**At1g52740 (Probable histone H2A variant 3), Arabidopsis thaliana**

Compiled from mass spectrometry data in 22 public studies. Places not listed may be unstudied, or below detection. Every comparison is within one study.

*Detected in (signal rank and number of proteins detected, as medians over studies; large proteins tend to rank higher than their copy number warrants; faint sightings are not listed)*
embryo — no. 88 of 1900 (1 study)
seedling (Arabidopsis thaliana with Actinacidiphila bryophytorum) — no. 370 of 2400 (1 study)
seedling (Arabidopsis thaliana with Actinacidiphila cocklensis) — no. 420 of 2400 (1 study)
leaf — no. 820 of 2700 (6 studies, 70 to 2100)
mature pollen — no. 1100 of 3700 (1 study)
whole plant — no. 2100 of 8500 (2 studies, 570 to 3600)
root — no. 4100 of 7600 (3 studies, 710 to 4600)

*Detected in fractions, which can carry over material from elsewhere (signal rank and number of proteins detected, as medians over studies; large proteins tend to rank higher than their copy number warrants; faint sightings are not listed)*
leaf, cell wall — no. 99 of 2300 (1 study)
seed, monosomes — no. 550 of 6300 (1 study)
inflorescence, nuclei-enriched extract — no. 440 of 3200 (1 study)
seed, polysomes — no. 810 of 5300 (1 study)

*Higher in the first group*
cold (5 °C, 7 days) in the dark vs 20 °C at standard light, both with dexamethasone [leaves of hydroponically grown Arabidopsis thaliana Col-0 wild-type plants]: 4.8x

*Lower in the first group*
72 h vs 48 h after imbibition [seeds of Arabidopsis thaliana Col-0]: 2.4x (n=3)
nitrogen starvation vs control with nitrogen [Arabidopsis thaliana Col-0 plants]: 1.8x (n=4)

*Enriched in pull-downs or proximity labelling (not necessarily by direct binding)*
histone H2B-TurboID pull-down vs nuclear TurboID-YFP control [biotin-labelled streptavidin pull-downs from transgenic Arabidopsis thaliana seedlings expressing nuclear TurboID-YFP]: 23x (n=3)
TurboID-ROP6 pull-down vs TurboID-YFP alone, both mock-treated [streptavidin pull-downs from 7-day-old Arabidopsis thaliana seedlings expressing TurboID-Venus-ROP6 vs streptavidin pull-downs from 7-day-old Arabidopsis thaliana seedlings expressing TurboID-YFP]: 6.5x (n=3)
TurboID-ROP6 pull-down vs TurboID-YFP alone, both IAA-treated [streptavidin pull-downs from 7-day-old Arabidopsis thaliana seedlings expressing TurboID-Venus-ROP6 vs streptavidin pull-downs from 7-day-old Arabidopsis thaliana seedlings expressing TurboID-YFP]: 6.2x (n=3)

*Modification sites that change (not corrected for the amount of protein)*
K130 ubiquitination (K-ε-GG) (Q9C944): dexamethasone (10 µM, 6 h, VND7 induction) vs mock, in VND7-VP16-GR line [10-day-old Arabidopsis thaliana seedlings]: 1.7x higher (n=4)